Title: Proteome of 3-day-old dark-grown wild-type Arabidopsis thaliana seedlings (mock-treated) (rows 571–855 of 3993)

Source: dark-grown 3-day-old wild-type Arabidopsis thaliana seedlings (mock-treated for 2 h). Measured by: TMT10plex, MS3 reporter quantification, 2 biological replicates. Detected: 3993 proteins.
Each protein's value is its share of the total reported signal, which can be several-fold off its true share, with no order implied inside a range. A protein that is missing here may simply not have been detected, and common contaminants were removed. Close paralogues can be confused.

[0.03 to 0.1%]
- 4CL1 (4-coumarate--CoA ligase 1) [Q42524]
- 4CLL7 (4-coumarate--CoA ligase-like 7) [Q9M0X9]
- ACA1 (Calcium-transporting ATPase 1) [Q37145]
- ACA8 (Calcium-transporting ATPase 8, plasma membrane-type) [Q9LF79]
- ACCT2 (Acetyl-CoA acetyltransferase 2) [Q8S4Y1]
- ACLA-1/ACLA-2 (ATP-citrate synthase alpha chain protein 1) [Q9SGY2]
- ACR12 (ACT domain-containing protein ACR12) [Q9LZ23]
- ACX4 (Acyl-coenzyme A oxidase 4, peroxisomal) [Q96329]
- ADF10 (Actin-depolymerizing factor 10) [Q9LQ81]
- AGD9 (Probable ADP-ribosylation factor GTPase-activating protein AGD9) [Q9FIQ0]
- AGT2 (Alanine--glyoxylate aminotransferase 2 homolog 1, mitochondrial) [Q940M2]
- AIP1-2 (Actin-interacting protein 1-2) [Q9LV35]
- AKR4C8 (Aldo-keto reductase family 4 member C8) [O80944]
- ALDH10A8 (Aminoaldehyde dehydrogenase ALDH10A8, chloroplastic) [Q9S795]
- ALDH11A3 (NADP-dependent glyceraldehyde-3-phosphate dehydrogenase) [Q1WIQ6]
- ALDH6B2 (Methylmalonate-semialdehyde dehydrogenase [acylating], mitochondrial) [Q0WM29]
- APA2 (Aspartic proteinase A2) [Q8VYL3]
- ARD3 (Acireductone dioxygenase 3) [Q8W108]
- ASNAP2 (Alpha-soluble NSF attachment protein 2) [Q9SPE6]
- At1g07645 (dessication-induced 1VOC superfamily protein) [AT1G07645]
- At1g09620 (Leucine--tRNA ligase, cytoplasmic) [F4I116]
- AT1G14940 (Polyketide cyclase/dehydrase and lipid transport superfamily protein)
- At1g22410 (Class-II DAHP synthetase family protein) [AT1G22410]
- At1g27090 (glycine-rich protein) [AT1G27090]
- At1g50380 (Prolyl oligopeptidase family protein) [AT1G50380]
- At1g67680 (SRP72 RNA-binding domain) [AT1G67680]
- At1g70730 (Probable phosphoglucomutase, cytoplasmic 2) [Q9SGC1]
- At1g74260 (Probable phosphoribosylformylglycinamidine synthase, chloroplastic/mitochondrial) [Q9M8D3]
- At1g76160 (SKU5 similar 5) [AT1G76160]
- At1g76200 (NADH dehydrogenase [ubiquinone] 1 beta subcomplex subunit 2) [Q8LDK3]
- At1g76810 (eukaryotic translation initiation factor 2 (eIF-2) family protein) [AT1G76810]
- At2g33210 (Chaperonin CPN60-like 1, mitochondrial) [Q8L7B5]
- At2g34300 (Probable methyltransferase PMT25) [Q0WT31]
- AT3G11930 (Adenine nucleotide alpha hydrolases-like superfamily protein)
- AT3G12050 (Aha1 domain-containing protein)
- At3g13860 (Chaperonin CPN60-like 2, mitochondrial) [Q93ZM7]
- At3g15260 (Probable protein phosphatase 2C 39) [Q9LDA7]
- At3g15610 (Transducin/WD40 repeat-like superfamily protein) [AT3G15610]
- At3g23300 (Probable methyltransferase PMT1) [Q8H118]
- At3g24170 (Glutathione reductase, cytosolic) [P48641]
- At3g26720 (Alpha-mannosidase At3g26720) [P94078]
- At3g45310 (Thiol protease aleurain-like) [Q8RWQ9]
- At3g52300 (ATP synthase subunit d, mitochondrial) [Q9FT52]
- AT3G53990.1 (Adenine nucleotide alpha hydrolases-like superfamily protein)
- At3g55800 (Sedoheptulose-1,7-bisphosphatase, chloroplastic) [P46283]
- At3g62360 (Carbohydrate-binding-like fold) [AT3G62360]
- At4g13615 (At4g13612) [AT4G13615]
- At4g13780 (Methionine--tRNA ligase, cytoplasmic) [Q9SVN5]
- AT4G21580 (oxidoreductase, zinc-binding dehydrogenase family protein)
- At4g26910 (Dihydrolipoyllysine-residue succinyltransferase component of 2-oxoglutarate dehydrogenase complex 2, mitochondrial) [Q8H107]
- At4g29270 (HAD superfamily, subfamily IIIB acid phosphatase) [AT4G29270]
- At4g29690 (Alkaline-phosphatase-like family protein) [AT4G29690]
- At4g30010 (unknown protein) [AT4G30010]
- At4g39280 (Phenylalanine--tRNA ligase alpha subunit, cytoplasmic) [Q9T034]
- AT4G39680 (SAP domain-containing protein)
- AT5G11200 (DEAD/DEAH box RNA helicase family protein)
- At5g12950 (Putative glycosyl hydrolase of unknown function (DUF1680)) [AT5G12950]
- AT5G17530 (phosphoglucosamine mutase family protein)
- AT5G17710.1 (Co-chaperone GrpE family protein)
- AT5G19820.1 (ARM repeat superfamily protein)
- At5g27670 (Probable histone H2A.5) [Q94F49]
- At5g35660 (Glycine-rich protein family) [AT5G35660]
- At5g46070 (Guanylate-binding family protein) [AT5G46070]
- At5g51830 (Probable fructokinase-7) [Q9FLH8]
- AT5G60160.1 (Zn-dependent exopeptidases superfamily protein)
- At5g61510 (GroES-like zinc-binding alcohol dehydrogenase family protein) [AT5G61510]
- ATX1 (Copper transport protein ATX1) [Q94BT9]
- BETAB-AD (Beta-adaptin-like protein B) [Q9SUS3]
- BTF3 (Basic transcription factor 3) [Q9SMW7]
- CAC2 (Biotin carboxylase, chloroplastic) [O04983]
- CAD1 (Probable cinnamyl alcohol dehydrogenase 1) [Q9CAI3]
- CAND1 (Cullin-associated NEDD8-dissociated protein 1) [Q8L5Y6]
- CARB (Carbamoyl phosphate synthase arginine-specific large chain, chloroplastic) [Q42601]
- CBF5 (H/ACA ribonucleoprotein complex subunit 4) [Q9LD90]
- CCH (Copper transport protein CCH) [O82089]
- CER2 (Protein ECERIFERUM 2) [Q39048]
- CIB22 (NADH dehydrogenase [ubiquinone] 1 beta subcomplex subunit 9) [Q945M1]
- CLPC2 (Chaperone protein ClpC2, chloroplastic) [Q9SXJ7]
- CLPR1 (ATP-dependent Clp protease proteolytic subunit-related protein 1, chloroplastic) [Q9XJ35]
- CPK3 (Calcium-dependent protein kinase 3) [Q42479]
- CPN10-2 (10 kDa chaperonin 2, chloroplastic) [O80504]
- CPN60B2 (Chaperonin 60 subunit beta 2, chloroplastic) [Q9LJE4]
- CSI1 (Protein CELLULOSE SYNTHASE INTERACTIVE 1) [F4IIM1]
- CuAOzeta (Amine oxidase [copper-containing] zeta, peroxisomal) [Q8L866]
- CYFBP (Fructose-1,6-bisphosphatase, cytosolic) [Q9MA79]
- CYN (Cyanate hydratase) [O22683]
- CYP83B1 (Cytochrome P450 83B1) [O65782]
- DDB1A (DNA damage-binding protein 1a) [Q9M0V3]
- DEK4 (DEK domain-containing chromatin-associated protein 4) [F4K4Y5]
- DGR2 (Protein DUF642 L-GALACTONO-1,4-LACTONE-RESPONSIVE GENE 2) [Q94F20]
- DHAR1 (Glutathione S-transferase DHAR1, mitochondrial) [Q9FWR4]
- DRP1A (Phragmoplastin DRP1A) [P42697]
- DRP3A (Dynamin-related protein 3A) [Q8S944]
- DSK2B (Ubiquitin domain-containing protein DSK2b) [Q9SII8]
- E1 ALPHA (Pyruvate dehydrogenase E1 component subunit alpha-1, mitochondrial) [P52901]
- ECT2 (YTH domain-containing protein ECT2) [Q9LJE5]
- EIF4A3 (Eukaryotic initiation factor 4A-III homolog) [Q94A52]
- EIF4B2 (Eukaryotic translation initiation factor 4B2) [Q9SAD7]
- EMB1027 (Arginine--tRNA ligase, chloroplastic/mitochondrial) [O23247]
- ENO1 (Enolase 1, chloroplastic) [Q9C9C4]
- ENODL17 (Early nodulin-like protein 17) [Q39131]
- ERD10 (Dehydrin ERD10) [P42759]
- ERD3 (Probable methyltransferase PMT21) [Q94II3]
- FLA8 (Fasciclin-like arabinogalactan protein 8) [O22126]
- FLA9 (Fasciclin-like arabinogalactan protein 9) [Q9ZWA8]
- FUM1 (Fumarate hydratase 1, mitochondrial) [P93033]
- G6PD5 (Glucose-6-phosphate 1-dehydrogenase 5, cytoplasmic) [Q9LK23]
- GAD1 (Glutamate decarboxylase 1) [Q42521]
- GAPA1 (Glyceraldehyde-3-phosphate dehydrogenase GAPA1, chloroplastic) [P25856]
- GDH1/GDH3 (Glycine cleavage system H protein 1, mitochondrial) [P25855]
- GDH2 (Glutamate dehydrogenase 2) [Q38946]
- GEP (Probable glutamyl endopeptidase, chloroplastic) [Q8VZF3]
- GLN1-1 (Glutamine synthetase cytosolic isozyme 1-1) [Q56WN1]
- GLPK (Glycerol kinase) [Q9M8L4]
- GRF4 (14-3-3-like protein GF14 phi) [P46077]
- GRXS17 (Monothiol glutaredoxin-S17) [Q9ZPH2]
- GSTF2/GSTF3 (Glutathione S-transferase F2) [P46422]
- GSTF6 (Glutathione S-transferase F6) [P42760]
- HDT3 (Histone deacetylase HDT3) [Q9LZR5]
- HLB1 (Protein HLB1) [Q9FHY8]
- HO1 (Heme oxygenase 1, chloroplastic) [O48782]
- HSP70-4 (Heat shock 70 kDa protein 4) [Q9LHA8]
- HSP90-1 (Heat shock protein 90-1) [P27323]
- HTR4/At1g75600/At1g13370 (Histone H3.3) [P59169]
- HVA22B (HVA22-like protein b) [Q9SYX7]
- IPP2 (Isopentenyl-diphosphate Delta-isomerase II, chloroplastic) [Q42553]
- KAT1 (3-ketoacyl-CoA thiolase 1, peroxisomal) [Q8LF48]
- LACS4 (Long chain acyl-CoA synthetase 4) [Q9T0A0]
- LACS6 (Long chain acyl-CoA synthetase 6, peroxisomal) [Q8LPS1]
- LPD2 (Dihydrolipoyl dehydrogenase 2, chloroplastic) [F4JLP5]
- LTA2 (Dihydrolipoyllysine-residue acetyltransferase component 4 of pyruvate dehydrogenase complex, chloroplastic) [Q9SQI8]
- METK3 (S-adenosylmethionine synthase 3) [Q9SJL8]
- MSBP2 (Membrane steroid-binding protein 2) [Q9M2Z4]
- MSRA3/MSRA1 (Peptide methionine sulfoxide reductase A3) [Q9LY14]
- NAD-ME2 (NAD-dependent malic enzyme 2, mitochondrial) [Q8L7K9]
- NADP-ME2/NADP-ME3 (NADP-dependent malic enzyme 2) [Q9LYG3]
- NAP1;1 (Nucleosome assembly protein 1;1) [Q9SZI2]
- NDPK2 (Nucleoside diphosphate kinase II, chloroplastic) [O64903]
- NMT1 (Phosphoethanolamine N-methyltransferase 1) [Q9FR44]
- NSF (Vesicle-fusing ATPase) [Q9M0Y8]
- NTF2 (Nuclear transport factor 2) [Q9FME2]
- NTF2B (Nuclear transport factor 2B) [Q9C7F5]
- OASB (Cysteine synthase, chloroplastic/chromoplastic) [P47999]
- OEP162 (Outer envelope pore protein 16-2, chloroplastic) [Q0WMZ5]
- OEP61 (Outer envelope protein 61) [B7ZWR6]
- OL3 (Oleosin 14.9 kDa) [Q43284]
- OMT1 (Flavone 3'-O-methyltransferase 1) [Q9FK25]
- OOP (Organellar oligopeptidase A, chloroplastic/mitochondrial) [Q94AM1]
- ORP3B (Oxysterol-binding protein-related protein 3B) [Q9SR33]
- P4H5 (Prolyl 4-hydroxylase 5) [Q24JN5]
- PAA1 (Proteasome subunit alpha type-6-A) [O81146]
- PAB2 (Polyadenylate-binding protein 2) [P42731]
- PAE11 (Pectin acetylesterase 11) [Q9FH82]
- PAL1 (Phenylalanine ammonia-lyase 1) [P35510]
- PBB1 (Proteasome subunit beta type-7-A) [O23710]
- PBD1 (Proteasome subunit beta type-2-A) [O23714]
- PDH2 (Pyruvate dehydrogenase E1 component subunit beta-1, mitochondrial) [Q38799]
- PDX11 (Pyridoxal 5'-phosphate synthase subunit PDX1.1) [O80448]
- PER32 (Peroxidase 32) [Q9LHB9]
- PER45 (Peroxidase 45) [Q96522]
- PFP-ALPHA1 (Pyrophosphate--fructose 6-phosphate 1-phosphotransferase subunit alpha 1) [Q9SYP2]
- PMD2 (Peroxisomal and mitochondrial division factor 2) [Q9SHJ6]
- PMDH1 (Malate dehydrogenase 1, peroxisomal) [O82399]
- PRP19B (Pre-mRNA-processing factor 19 homolog 2) [O22785]
- PRS4 (Ribose-phosphate pyrophosphokinase 4) [Q680A5]
- PRXIIB (Peroxiredoxin-2B) [Q9XEX2]
- PRXIIF (Peroxiredoxin-2F, mitochondrial) [Q9M7T0]
- PSAT1 (Phosphoserine aminotransferase 1, chloroplastic) [Q96255]
- PURA (Adenylosuccinate synthetase, chloroplastic) [Q96529]
- PVA12 (Vesicle-associated protein 1-2) [Q9SHC8]
- PXM16 (Insulin-degrading enzyme-like 1, peroxisomal) [O22941]
- PYRB (Aspartate carbamoyltransferase, chloroplastic) [P49077]
- PYRE-F (Uridine 5'-monophosphate synthase) [Q42586]
- RABA1B (Ras-related protein RABA1b) [Q39222]
- RABA4A (Ras-related protein RABA4a) [Q9FJN8]
- RABA4B (Ras-related protein RABA4b) [Q9SMQ6]
- RAD23D (Ubiquitin receptor RAD23d) [Q84L30]
- RAE1 (Protein RAE1) [Q38942]
- RFNR1 (Ferredoxin--NADP reductase, root isozyme 1, chloroplastic) [Q9M0V6]
- RGGB (RGG repeats nuclear RNA binding protein B) [O23593]
- RHM2 (Trifunctional UDP-glucose 4,6-dehydratase/UDP-4-keto-6-deoxy-D-glucose 3,5-epimerase/UDP-4-keto-L-rhamnose-reductase RHM2) [Q9LPG6]
- RPL11B/RPL11A (Large ribosomal subunit protein uL5y/uL5x/uL5w) [P42794]
- RPL13AB (Large ribosomal subunit protein uL13y) [Q9LRX8]
- RPL18C (Large ribosomal subunit protein eL18x) [Q940B0]
- RPL30C/RPL30A (Large ribosomal subunit protein eL30x) [Q9LSA3]
- RPL35A (Large ribosomal subunit protein uL29z) [Q9SF53]
- RPL35AD/RPL35AB (Large ribosomal subunit protein eL33x) [P51422]
- RPL37A/RPL37C (Large ribosomal subunit protein eL37z) [Q8LFH7]
- RPL5 (Large ribosomal subunit protein uL5c) [O04603]
- RPN6 (26S proteasome non-ATPase regulatory subunit 11 homolog) [Q9LP45]
- RPN7 (26S proteasome non-ATPase regulatory subunit 6 homolog) [Q93Y35]
- RPN9B (26S proteasome non-ATPase regulatory subunit 13 homolog B) [Q8GYA6]
- RPS11C (Small ribosomal subunit protein uS17x) [P42733]
- RPS14B (Small ribosomal subunit protein uS11y) [Q9CAX6]
- RPS16-1 (Small ribosomal subunit protein bS16cy) [O65686]
- RPS3AA (Small ribosomal subunit protein eS1z) [Q9CAV0]
- RPS7A (Small ribosomal subunit protein eS7z) [Q9C514]
- RPT3 (26S proteasome regulatory subunit 6B homolog) [Q9SEI4]
- RPT4A (26S proteasome regulatory subunit 10B homolog A) [Q9SEI3]
- RPT5A/RPT5B (26S proteasome regulatory subunit 6A homolog A) [Q9SEI2]
- SBP3 (Selenium-binding protein 3) [Q9LK38]
- SBT1.7 (Subtilisin-like protease SBT1.7) [O65351]
- SCAMP3 (Secretory carrier-associated membrane protein 3) [Q9M5P2]
- SEC23F (Protein transport protein SEC23 F) [Q8VXX0]
- SEC24B (Protein transport protein SEC24 B) [Q9M291]
- SEC31B (Protein transport protein SEC31 homolog B) [Q8L611]
- SHM2 (Serine hydroxymethyltransferase 2, mitochondrial) [Q94C74]
- SMT2 (24-methylenesterol C-methyltransferase 2) [Q39227]
- SOT16 (Cytosolic sulfotransferase 16) [Q9C9D0]
- SOX (Sulfite oxidase) [Q9S850]
- SYP22 (Syntaxin-22) [P93654]
- TIF3B1 (Eukaryotic translation initiation factor 3 subunit B) [Q9C5Z1]
- TIF3D1 (Eukaryotic translation initiation factor 3 subunit D) [P56820]
- TIF3I1 (Eukaryotic translation initiation factor 3 subunit I) [Q38884]
- TIM17-2 (Mitochondrial import inner membrane translocase subunit TIM17-2) [Q9SP35]
- TIP3-1 (Aquaporin TIP3-1) [P26587]
- TMN8 (Transmembrane 9 superfamily member 8) [F4KIB2]
- TOM7-1 (Mitochondrial import receptor subunit TOM7-1) [Q9ASY8]
- TRXM2 (Thioredoxin M2, chloroplastic) [Q9SEU8]
- TUBB5 (Tubulin beta-5 chain) [P29513]
- TUBB6 (Tubulin beta-6 chain) [P29514]
- UBC36 (Ubiquitin-conjugating enzyme E2 36) [Q9FZ48]
- UCR1-1/UCR1-2 (Cytochrome b-c1 complex subunit Rieske-1, mitochondrial) [Q94JS0]
- UGGT (UDP-glucose:glycoprotein glucosyltransferase) [Q0WL80]
- UMK3 (UMP-CMP kinase 3) [O04905]
- UXS4 (UDP-glucuronic acid decarboxylase 4) [Q8S8T4]
- VCS (Enhancer of mRNA-decapping protein 4) [Q9LTT8]
- VDAC3 (Mitochondrial outer membrane protein porin 3) [Q9SMX3]
- VHA-a3 (V-type proton ATPase subunit a3) [Q8W4S4]
- VHA-d1/VHA-d2 (V-type proton ATPase subunit d1) [Q9LJI5]
- VHA-H (V-type proton ATPase subunit H) [Q9LX65]
- VPS29 (Vacuolar protein sorting-associated protein 29) [Q9STT2]
- VSR3 (Vacuolar-sorting receptor 3) [O80977]
- YKT61 (VAMP-like protein YKT61) [Q9ZRD6]

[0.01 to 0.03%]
- ABCB19 (ABC transporter B family member 19) [Q9LJX0]
- AP4M (AP-4 complex subunit mu) [Q9SB50]
- APG (GDSL esterase/lipase APG) [Q9LU14]
- At1g06900 (Nardilysin-like) [F4HNU6]
- At1g14810 (semialdehyde dehydrogenase family protein) [AT1G14810]
- AT2G04520 (Nucleic acid-binding, OB-fold-like protein)
- At3g03100 (Probable NADH dehydrogenase [ubiquinone] 1 alpha subcomplex subunit 12) [Q9M9M9]
- At3g07660 (Kinase-related protein of unknown function (DUF1296)) [AT3G07660]
- At3g15020 (Malate dehydrogenase 2, mitochondrial) [Q9LKA3]
- At3g54400 (Eukaryotic aspartyl protease family protein) [AT3G54400]
- At4g13180 (NAD(P)-binding Rossmann-fold superfamily protein) [AT4G13180]
- At4g13360 (3-hydroxyisobutyryl-CoA hydrolase-like protein 3, mitochondrial) [Q9T0K7]
- AT4G39150 (DNAJ heat shock N-terminal domain-containing protein)
- At5g42570 (B-cell receptor-associated 31-like) [AT5G42570]
- At5g47030 (ATP synthase subunit delta', mitochondrial) [Q96252]
- BTR1 (Protein BTR1) [Q9LZ82]
- CBR2 (NADH-cytochrome b5 reductase-like protein) [P83291]
- CLPP3 (ATP-dependent Clp protease proteolytic subunit 3, chloroplastic) [Q9SXJ6]
- CSP1 (Cold shock protein 1) [O65639]
- DHAR2 (Glutathione S-transferase DHAR2) [Q9FRL8]
- EIF4G (Eukaryotic translation initiation factor 4G) [Q76E23]
- FAD2 (Delta(12)-fatty-acid desaturase) [P46313]
- FKBP15-2 (Peptidyl-prolyl cis-trans isomerase FKBP15-2) [Q38936]
- GAPA2 (Glyceraldehyde-3-phosphate dehydrogenase GAPA2, chloroplastic) [Q9LPW0]
- HACL (2-hydroxyacyl-CoA lyase) [Q9LF46]
- HSP70-3 (Heat shock 70 kDa protein 3) [O65719]
- HSP90-6 (Heat shock protein 90-6, mitochondrial) [F4JFN3]
- IMDH3/IMDH1 (3-isopropylmalate dehydrogenase 3, chloroplastic) [Q9SA14]
- LTP2 (Non-specific lipid-transfer protein 2) [Q9S7I3]
- MBD10 (Methyl-CpG-binding domain-containing protein 10) [Q9XI36]
- PATL3 (Patellin-3) [Q56Z59]
- PEX11E (Peroxisomal membrane protein 11E) [Q84JW1]
- PHB3 (Prohibitin-3, mitochondrial) [O04331]
- PIP1-2 (Aquaporin PIP1-2) [Q06611]
- PIP2-4 (Probable aquaporin PIP2-4) [Q9FF53]
- RABG3E (Ras-related protein RABG3e) [Q9XI98]
- RANBP1B (Ran-binding protein 1 homolog b) [Q8RWG8]
- RFNR2 (Ferredoxin--NADP reductase, root isozyme 2, chloroplastic) [Q9S9P8]
- RPL1 (Large ribosomal subunit protein uL1c) [Q9LY66]
- RPL13AA (Large ribosomal subunit protein uL13z) [Q9SFU1]
- RPL28C (Large ribosomal subunit protein eL28y) [Q9M0E2]
- RPN5A (26S proteasome non-ATPase regulatory subunit 12 homolog A) [Q9FIB6]
- RPT6A/RPT6B (26S proteasome regulatory subunit 8 homolog A) [Q9C5U3]
- SDH2-2 (Succinate dehydrogenase [ubiquinone] iron-sulfur subunit 2, mitochondrial) [Q8LB02]
- SKP1A (SKP1-like protein 1A) [Q39255]
- SPP2 (Probable sucrose-phosphatase 2) [Q9SJ66]
- SYP132 (Syntaxin-132) [Q8VZU2]
- TKL-2 (Transketolase-2, chloroplastic) [F4IW47]
- TMN3 (Transmembrane 9 superfamily member 3) [Q9ZPS7]
- TS1 (Threonine synthase 1, chloroplastic) [Q9S7B5]
- UBP6 (Ubiquitin carboxyl-terminal hydrolase 6) [Q949Y0]